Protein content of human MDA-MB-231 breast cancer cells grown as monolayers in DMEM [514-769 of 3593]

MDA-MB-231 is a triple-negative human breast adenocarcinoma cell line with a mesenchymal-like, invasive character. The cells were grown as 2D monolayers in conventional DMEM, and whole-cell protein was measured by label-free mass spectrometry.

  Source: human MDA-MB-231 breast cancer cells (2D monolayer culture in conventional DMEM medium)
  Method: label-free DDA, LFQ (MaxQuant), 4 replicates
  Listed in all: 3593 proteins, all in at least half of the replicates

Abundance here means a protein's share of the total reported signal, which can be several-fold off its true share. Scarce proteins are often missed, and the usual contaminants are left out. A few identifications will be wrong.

514. Proteasome subunit beta type-1 (PSMB1): 310 ppm
515. Thioredoxin domain-containing protein 5 (TXNDC5): 310 ppm
516. Small ribosomal subunit protein uS8 (rps15a): 310 ppm
517. 26S proteasome non-ATPase regulatory subunit 12 (PSMD12): 310 ppm
518. Glia maturation factor beta (GMFB): 300 ppm
519. Very-long-chain 3-oxoacyl-CoA reductase (HSD17B12): 300 ppm
520. Lamin-B2 (LMNB2): 300 ppm
521. Adhesion G protein-coupled receptor E5 (ADGRE5): 300 ppm
522. Alcohol dehydrogenase class-3 (ADH5): 300 ppm
523. DNA-dependent protein kinase catalytic subunit (PRKDC): 300 ppm
524. Transcription factor BTF3 (BTF3): 300 ppm
525. Ubiquitin-like protein NEDD8 (NEDD8): 300 ppm, seen in 3 of 4
526. Ras-related protein Rab-11B (RAB11B/RAB11A): 300 ppm
527. Ras-related C3 botulinum toxin substrate 1 (Rac1): 300 ppm
528. Spectrin beta chain, non-erythrocytic 1 (SPTBN1): 300 ppm
529. Fructose-bisphosphate aldolase C (ALDOC): 300 ppm
530. Chromobox protein homolog 3 (CBX3): 300 ppm
531. Serine/threonine-protein phosphatase 2A catalytic subunit alpha isoform (PPP2CA): 300 ppm
532. Leukocyte elastase inhibitor (SERPINB1): 300 ppm
533. Aspartate--tRNA ligase, cytoplasmic (DARS1): 300 ppm
534. 26S proteasome regulatory subunit 6B (PSMC4): 300 ppm
535. Ubiquitin carboxyl-terminal hydrolase 5 (USP5): 300 ppm
536. RNA-splicing ligase RtcB homolog (RTCB): 290 ppm
537. Glutathione S-transferase 3, mitochondrial (MGST3): 290 ppm
538. Filamin-C (FLNC): 290 ppm
539. Splicing factor U2AF 65 kDa subunit (U2af2): 290 ppm
540. NEDD8-conjugating enzyme Ubc12 (UBE2M): 290 ppm
541. Elongation factor Tu, mitochondrial (TUFM): 290 ppm
542. Leucine-rich PPR motif-containing protein, mitochondrial (LRPPRC): 290 ppm
543. ATPase inhibitor, mitochondrial (ATP5IF1): 290 ppm
544. Actin-related protein 2/3 complex subunit 1A (ARPC1A): 290 ppm
545. Periplakin (PPL): 290 ppm
546. Ras-related protein Rap-1b (RAP1B): 290 ppm
547. Unconventional myosin-Ic (MYO1C): 290 ppm
548. Lysosome-associated membrane glycoprotein 1 (LAMP1): 290 ppm
549. Proliferation-associated protein 2G4 (PA2G4): 290 ppm
550. Protein SEC13 homolog (SEC13): 280 ppm
551. Proteasome subunit beta type-6 (PSMB6): 280 ppm
552. Serine/arginine-rich splicing factor 1 (SRSF1): 280 ppm
553. High mobility group protein B3 (HMGB3): 280 ppm
554. Constitutive coactivator of PPAR-gamma-like protein 1 (FAM120A): 280 ppm
555. Heterogeneous nuclear ribonucleoprotein U-like protein 1 (HNRNPUL1): 280 ppm
556. Cytochrome b5 type B (CYB5B): 280 ppm
557. Gamma-enolase (ENO2): 280 ppm
558. 7-dehydrocholesterol reductase (DHCR7): 280 ppm
559. Reticulocalbin-1 (RCN1): 280 ppm
560. Ras-related protein Rab-7a (RAB7A): 280 ppm
561. Rho GTPase-activating protein 1 (ARHGAP1): 280 ppm
562. 26S proteasome regulatory subunit 7 (Psmc2): 280 ppm
563. Eukaryotic translation initiation factor 3 subunit A (EIF3A): 280 ppm
564. Hydroxyacyl-coenzyme A dehydrogenase, mitochondrial (HADH): 280 ppm
565. 26S proteasome non-ATPase regulatory subunit 11 (PSMD11): 280 ppm
566. Actin-related protein 2 (ACTR2): 280 ppm
567. Small nuclear ribonucleoprotein E (SNRPE): 280 ppm
568. Large ribosomal subunit protein uL29 (RPL35): 280 ppm
569. C-1-tetrahydrofolate synthase, cytoplasmic (MTHFD1): 270 ppm
570. Ubiquitin carboxyl-terminal hydrolase isozyme L3 (UCHL3): 270 ppm
571. Trifunctional enzyme subunit beta, mitochondrial (HADHB): 270 ppm
572. Cysteine and glycine-rich protein 1 (CSRP1): 270 ppm
573. Nuclear transport factor 2 (NUTF2): 270 ppm
574. ADP-ribosylation factor 6 (ARF6): 270 ppm
575. Large ribosomal subunit protein eL33 (RPL35A): 270 ppm
576. Prefoldin subunit 5 (PFDN5): 270 ppm
577. Single-stranded DNA-binding protein, mitochondrial (SSBP1): 270 ppm
578. Flap endonuclease 1 (FEN1): 270 ppm
579. Dolichyl-diphosphooligosaccharide--protein glycosyltransferase 48 kDa subunit (DDOST): 270 ppm
580. Tumor protein D54 (TPD52L2): 270 ppm
581. Heat shock protein 105 kDa (HSPH1): 270 ppm
582. Twinfilin-2 (TWF2): 270 ppm
583. Platelet-activating factor acetylhydrolase IB subunit alpha2 (PAFAH1B2): 270 ppm
584. 3-beta-hydroxysteroid-Delta(8),Delta(7)-isomerase (EBP): 270 ppm
585. Coronin-1C (CORO1C): 270 ppm
586. RNA-binding protein 28 (RBM28): 270 ppm
587. Large ribosomal subunit protein eL43 (RPL37A): 270 ppm
588. Large ribosomal subunit protein eL36 (RPL36): 270 ppm
589. Vesicle-associated membrane protein-associated protein A (VAPA): 270 ppm
590. Lupus La protein (SSB): 270 ppm
591. Prosaposin (PSAP): 270 ppm
592. Podocalyxin (PODXL): 260 ppm
593. Coatomer subunit beta (COPB1): 260 ppm
594. Electron transfer flavoprotein subunit alpha, mitochondrial (ETFA): 260 ppm
595. Small ribosomal subunit protein uS14 (RPS29): 260 ppm
596. Large ribosomal subunit protein eL28 (RPL28): 260 ppm
597. Glutathione S-transferase Mu 3 (GSTM3): 260 ppm
598. Alpha-ketoglutarate-dependent dioxygenase FTO (FTO): 260 ppm
599. Golgin subfamily A member 3 (GOLGA3): 260 ppm
600. Actin-related protein 2/3 complex subunit 2 (ARPC2): 260 ppm
601. Hexokinase-1 (HK1): 260 ppm
602. Proteasome subunit alpha type-1 (PSMA1): 260 ppm
603. Leukotriene A-4 hydrolase (LTA4H): 260 ppm
604. CCN family member 1 (CCN1): 260 ppm
605. Cathepsin B (CTSB): 260 ppm
606. DNA replication licensing factor MCM7 (MCM7): 250 ppm
607. Protein S100-A16 (S100A16): 250 ppm
608. 26S proteasome non-ATPase regulatory subunit 1 (PSMD1): 250 ppm
609. Acidic leucine-rich nuclear phosphoprotein 32 family member B (ANP32B): 250 ppm
610. SUMO-conjugating enzyme UBC9 (Ube2i): 250 ppm
611. Cytosol aminopeptidase (LAP3): 250 ppm
612. Interleukin-18 (IL18): 250 ppm
613. Ubiquitin-conjugating enzyme E2 variant 2 (UBE2V2): 250 ppm
614. Stomatin-like protein 2, mitochondrial (STOML2): 250 ppm
615. Heterogeneous nuclear ribonucleoprotein A/B (HNRNPAB): 250 ppm
616. High mobility group protein B2 (HMGB2): 250 ppm
617. Pre-mRNA-processing factor 19 (PRPF19): 250 ppm
618. Ubiquitin-like FUBI-ribosomal protein eS30 fusion protein (FAU): 240 ppm, seen in 3 of 4
619. Centrosomal protein of 164 kDa (CEP164): 240 ppm, seen in 3 of 4
620. Delta-1-pyrroline-5-carboxylate synthase (ALDH18A1): 240 ppm
621. Cytosolic non-specific dipeptidase (CNDP2): 240 ppm
622. Epoxide hydrolase 1 (EPHX1): 240 ppm
623. Eukaryotic translation initiation factor 3 subunit B (EIF3B): 240 ppm
624. Protein arginine N-methyltransferase 1 (Prmt1): 240 ppm
625. Calpain-1 catalytic subunit (CAPN1): 240 ppm
626. Ras-related protein Rab-10 (RAB10): 240 ppm
627. Plexin-A1 (PLXNA1): 240 ppm
628. Serine/arginine-rich splicing factor 2 (SRSF2): 240 ppm
629. Cytosolic acyl coenzyme A thioester hydrolase (ACOT7): 240 ppm
630. Myotrophin (MTPN): 240 ppm
631. Eukaryotic translation initiation factor 2 subunit 2 (EIF2S2): 240 ppm
632. Large ribosomal subunit protein eL34 (RPL34): 240 ppm
633. Cytochrome b-c1 complex subunit 1, mitochondrial (UQCRC1): 240 ppm
634. Cytochrome c1, heme protein, mitochondrial (CYC1): 240 ppm
635. Peptidyl-prolyl cis-trans isomerase NIMA-interacting 4 (PIN4): 240 ppm
636. ATP synthase peripheral stalk subunit OSCP, mitochondrial (ATP5PO): 240 ppm
637. Glycerol-3-phosphate dehydrogenase, mitochondrial (GPD2): 240 ppm
638. Aspartate aminotransferase, mitochondrial (GOT2): 240 ppm
639. Superoxide dismutase [Mn], mitochondrial (SOD2): 240 ppm
640. Ras-related C3 botulinum toxin substrate 2 (RAC2): 240 ppm
641. Coatomer subunit epsilon (COPE): 240 ppm
642. ATP synthase peripheral stalk subunit d, mitochondrial (ATP5PD): 240 ppm
643. Integrin alpha-3 (ITGA3): 240 ppm
644. TAR DNA-binding protein 43 (TARDBP): 230 ppm
645. DNA damage-binding protein 1 (DDB1): 230 ppm
646. Phosphatidylinositol-binding clathrin assembly protein (PICALM): 230 ppm
647. Small nuclear ribonucleoprotein G (SNRPG/SNRPGP15): 230 ppm
648. Adenylosuccinate synthetase isozyme 2 (ADSS2): 230 ppm
649. Mitochondrial adenyl nucleotide antiporter SLC25A24 (SLC25A24): 230 ppm
650. AP-2 complex subunit alpha-1 (AP2A1): 230 ppm
651. 2',3'-cyclic-nucleotide 3'-phosphodiesterase (CNP): 230 ppm
652. Acyl-coenzyme A thioesterase 9, mitochondrial (ACOT9): 230 ppm
653. Vacuolar protein sorting-associated protein 35 (VPS35): 230 ppm
654. Proteasome subunit beta type-7 (PSMB7): 230 ppm
655. PRA1 family protein 3 (ARL6IP5): 230 ppm
656. Ras-related protein Rab-14 (RAB14): 230 ppm
657. Ubiquitin-conjugating enzyme E2 D3 (UBE2D3/UBE2D2): 230 ppm
658. Serine hydroxymethyltransferase, mitochondrial (SHMT2): 230 ppm
659. Eukaryotic translation initiation factor 1 (EIF1/EIF1B): 230 ppm
660. Thioredoxin domain-containing protein 17 (TXNDC17): 230 ppm
661. UTP--glucose-1-phosphate uridylyltransferase (UGP2): 220 ppm
662. Tubulin alpha-4A chain (TUBA4A): 220 ppm
663. Sodium-coupled neutral amino acid symporter 2 (SLC38A2): 220 ppm
664. Eukaryotic translation initiation factor 3 subunit I (EIF3I): 220 ppm
665. Signal peptide peptidase (HM13): 220 ppm
666. ATP-binding cassette sub-family E member 1 (ABCE1): 220 ppm
667. Solute carrier family 2, facilitated glucose transporter member 1 (SLC2A1): 220 ppm
668. Cyclin-dependent kinase 1 (CDK1): 220 ppm
669. Ferritin light chain (FTL): 220 ppm
670. Purine nucleoside phosphorylase (PNP): 220 ppm
671. Mitogen-activated protein kinase 1 (MAPK1): 220 ppm
672. Small glutamine-rich tetratricopeptide repeat-containing protein alpha (SGTA): 220 ppm
673. U1 small nuclear ribonucleoprotein C (snrpc): 220 ppm
674. CYFIP-related Rac1 interactor B (CYRIB): 220 ppm
675. Cytochrome c oxidase subunit 2 (MT-CO2): 220 ppm
676. Protein transport protein Sec23A (SEC23A): 220 ppm
677. N-acetylneuraminate-9-phosphate synthase (NANS): 220 ppm
678. Transmembrane emp24 domain-containing protein 10 (TMED10): 220 ppm
679. Glutathione S-transferase Mu 1 (GSTM1): 220 ppm
680. Dihydrolipoyllysine-residue acetyltransferase component of pyruvate dehydrogenase complex, mitochondrial (DLAT): 220 ppm
681. Bifunctional glutamate/proline--tRNA ligase (EPRS1): 220 ppm
682. Coatomer subunit gamma-1 (COPG1): 220 ppm
683. 26S proteasome regulatory subunit 4 (PSMC1): 220 ppm
684. Myeloid-derived growth factor (MYDGF): 220 ppm
685. Hippocalcin-like protein 1 (HPCAL1/HPCA): 210 ppm
686. EF-hand domain-containing protein D2 (EFHD2): 210 ppm
687. 4-trimethylaminobutyraldehyde dehydrogenase (ALDH9A1): 210 ppm
688. Far upstream element-binding protein 2 (KHSRP): 210 ppm
689. Neutral cholesterol ester hydrolase 1 (NCEH1): 210 ppm
690. Actin-related protein 2/3 complex subunit 1B (ARPC1B): 210 ppm
691. Astrocytic phosphoprotein PEA-15 (PEA15): 210 ppm
692. S-formylglutathione hydrolase (ESD): 210 ppm
693. Valine--tRNA ligase (VARS1): 210 ppm
694. Dynein light chain roadblock-type 1 (DYNLRB1): 210 ppm
695. ATP-dependent 6-phosphofructokinase, liver type (PFKL): 210 ppm
696. Importin subunit alpha-1 (KPNA2): 210 ppm
697. Brain acid soluble protein 1 (BASP1): 210 ppm
698. Proteasome subunit alpha type-3 (PSMA3): 210 ppm
699. Myeloid-associated differentiation marker (MYADM): 210 ppm
700. Arginine--tRNA ligase, cytoplasmic (RARS1): 210 ppm
701. Transcription intermediary factor 1-beta (TRIM28): 210 ppm
702. MICOS complex subunit MIC60 (IMMT): 210 ppm
703. Large ribosomal subunit protein eL32 (RPL32): 210 ppm
704. Pyruvate carboxylase, mitochondrial (PC): 200 ppm
705. Tryptophan--tRNA ligase, cytoplasmic (WARS1): 200 ppm
706. Ribosome-binding protein 1 (RRBP1): 200 ppm
707. Eukaryotic translation initiation factor 2 subunit 3 (EIF2S3/EIF2S3B): 200 ppm
708. Matrix metalloproteinase-14 (MMP14): 200 ppm
709. HLA class I histocompatibility antigen, B alpha chain (HLA-B): 200 ppm
710. Triokinase/FMN cyclase (TKFC): 200 ppm
711. Amino acid transporter heavy chain SLC3A2 (SLC3A2): 200 ppm
712. RNA-binding protein 8A (RBM8A): 200 ppm
713. Splicing factor U2AF 35 kDa subunit (U2AF1): 200 ppm
714. Splicing factor 3B subunit 1 (SF3B1): 200 ppm
715. B-cell receptor-associated protein 31 (BCAP31): 200 ppm
716. Transcription factor BTF3 homolog 4 (BTF3L4): 200 ppm
717. UV excision repair protein RAD23 homolog B (RAD23B): 200 ppm
718. Splicing factor 3B subunit 3 (SF3B3): 200 ppm
719. Ribosomal protein eL42-like (RPL36AL/RPL36A): 200 ppm
720. Syntenin-1 (SDCBP): 200 ppm
721. Thioredoxin reductase 1, cytoplasmic (TXNRD1): 200 ppm
722. Alpha-aminoadipic semialdehyde dehydrogenase (ALDH7A1): 200 ppm
723. Src substrate cortactin (CTTN): 200 ppm
724. Serine/arginine-rich splicing factor 7 (SRSF7): 200 ppm
725. Mesencephalic astrocyte-derived neurotrophic factor (MANF): 200 ppm
726. Pre-mRNA-processing-splicing factor 8 (PRPF8): 200 ppm
727. Serine/arginine-rich splicing factor 6 (SRSF6): 190 ppm
728. Progranulin (GRN): 190 ppm
729. Eukaryotic translation initiation factor 4 gamma 1 (EIF4G1): 190 ppm
730. Vesicle-associated membrane protein 3 (VAMP3): 190 ppm
731. Inactive tyrosine-protein kinase PRAG1 (PRAG1): 190 ppm
732. Pyruvate dehydrogenase E1 component subunit alpha, somatic form, mitochondrial (PDHA1): 190 ppm
733. Galectin-3-binding protein (LGALS3BP): 190 ppm
734. Fascin (FSCN1): 190 ppm
735. Anterior gradient protein 2 homolog (AGR2): 190 ppm
736. Coronin-1B (CORO1B): 190 ppm
737. Protein CutA (CUTA): 190 ppm
738. Flotillin-1 (FLOT1): 190 ppm
739. Splicing factor 1 (SF1): 190 ppm
740. RNA transcription, translation and transport factor protein (RTRAF): 190 ppm
741. Density-regulated protein (DENR): 190 ppm
742. Aldehyde dehydrogenase, mitochondrial (ALDH2): 190 ppm
743. Glutaredoxin-3 (GLRX3): 190 ppm
744. Acyl-CoA-binding protein (DBI): 190 ppm
745. Nuclear mitotic apparatus protein 1 (NUMA1): 190 ppm
746. S-phase kinase-associated protein 1 (SKP1): 190 ppm
747. Estradiol 17-beta-dehydrogenase 11 (HSD17B11): 190 ppm
748. Sodium/potassium-transporting ATPase subunit beta-1 (ATP1B1): 190 ppm
749. Dynactin subunit 2 (DCTN2): 190 ppm
750. Histone H1.0 (H1-0): 190 ppm
751. NAD(P)H-hydrate epimerase (NAXE): 190 ppm
752. Eukaryotic initiation factor 4A-II (EIF4A2): 190 ppm
753. 26S proteasome non-ATPase regulatory subunit 3 (PSMD3): 190 ppm
754. Small acidic protein (SMAP): 190 ppm
755. Clathrin light chain A (CLTA): 190 ppm
756. Microsomal glutathione S-transferase 1 (MGST1): 180 ppm
757. Extended synaptotagmin-2 (ESYT2): 180 ppm
758. UMP-CMP kinase (CMPK1): 180 ppm
759. DNA-directed RNA polymerases I, II, and III subunit RPABC1 (POLR2E): 180 ppm, seen in 3 of 4
760. S-adenosylmethionine synthase isoform type-2 (MAT2A): 180 ppm
761. Transformer-2 protein homolog beta (TRA2B): 180 ppm
762. Signal recognition particle 9 kDa protein (SRP9): 180 ppm
763. Annexin A7 (ANXA7): 180 ppm
764. CCHC-type zinc finger nucleic acid binding protein (Cnbp): 180 ppm
765. Melanoma-associated antigen D2 (MAGED2): 180 ppm
766. Protein TFG (TFG): 180 ppm
767. Dynactin subunit 4 (DCTN4): 180 ppm
768. Tricarboxylate transport protein, mitochondrial (SLC25A1): 180 ppm
769. OCIA domain-containing protein 1 (OCIAD1): 180 ppm